Fructosyllysine

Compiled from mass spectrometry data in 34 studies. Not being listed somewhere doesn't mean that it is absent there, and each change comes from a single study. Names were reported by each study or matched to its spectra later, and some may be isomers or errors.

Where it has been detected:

- blood plasma (Homo sapiens) | 7 studies
- blood serum (Mus musculus) | 3 studies
- skeletal muscle (Bos taurus) | 2 studies
- colon contents (Mus musculus) | 2 studies
- cecal contents (Mus musculus) | 2 studies
- right ventricle (Rattus norvegicus) | 2 studies
- MDCK cells (Canis lupus familiaris) | 1 study
- larva (Danio rerio) | 1 study
- fibroblasts (Homo sapiens) | 1 study
- fallopian tube epithelial cells (Homo sapiens) | 1 study
- ovarian cancer cells (Homo sapiens) | 1 study
- cerebrospinal fluid (Homo sapiens) | 1 study
- T cells (Homo sapiens) | 1 study
- feces (Homo sapiens) | 1 study
- skeletal muscle (Mus musculus) | 1 study
- soft tissue sarcoma (Mus musculus) | 1 study
- cecum (Mus musculus with Escherichia coli) | 1 study
- cecum (Mus musculus) | 1 study
- liver (Mus musculus) | 1 study
- spleen B cells (Mus musculus) | 1 study
- cultured kidney cells (Mus musculus) | 1 study
- heart (Mus musculus) | 1 study
- colon mucosa (Mus musculus) | 1 study
- proximal small intestine contents (Mus musculus) | 1 study
- mid small intestine contents (Mus musculus) | 1 study
- distal small intestine contents (Mus musculus) | 1 study
- bronchoalveolar lavage fluid (Mus musculus) | 1 study
- gastrocnemius muscle (Mus musculus) | 1 study
- rumen fluid (Ovis aries) | 1 study
- blood plasma (Rattus norvegicus) | 1 study
- feces (microbial community with Homo sapiens) | 1 study

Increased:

- blood plasma of adult male C57BL/10 wild-type and mdx mice | mdx vs wild type, both without stress | 1.6× (n=8)
- blood plasma of adult male C57BL/10 wild-type and mdx mice | mdx vs wild type, both after scruff stress | 2.3× (n=8)
- serum of male C57BL/6 STAM-model mice at 4 weeks of age | STZ plus high-fat diet (STAM) vs control at 4 weeks of age | 2.3× (n=5)
- serum of male C57BL/6 STAM-model mice at 10 weeks of age | STZ plus high-fat diet (STAM) vs control at 10 weeks of age | 2.3× (n=5)
- bronchoalveolar lavage fluid of adult male C57BL/6 mice | bleomycin (1 week) vs saline | 2.1× (n=6)
- bronchoalveolar lavage fluid of adult male C57BL/6 mice | bleomycin (2 weeks) vs saline | 2.2× (n=6)
- bronchoalveolar lavage fluid of adult male C57BL/6 mice | bleomycin (4 weeks) vs saline | 1.6× (n=6)
- luminal contents of the cecum of C57BL/6 mice | amoxicillin vs vehicle | 4× (n=6)
- luminal contents of the colon of C57BL/6 mice | amoxicillin vs vehicle | 5.2× (n=5)
- right ventricular free wall of adult male rats | SC144 vs vehicle, both in monocrotaline rats | 2.1× (n=10)

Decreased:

- stool of people with primary Clostridioides difficile infection | week 2 vs week 1 after diagnosis | 2× (n=46)
- stool of people with primary Clostridioides difficile infection | week 4 vs week 1 after diagnosis | 2.9× (n=36)
- right ventricular free wall of adult male rats | monocrotaline with vehicle vs control | 2.4× (n=10)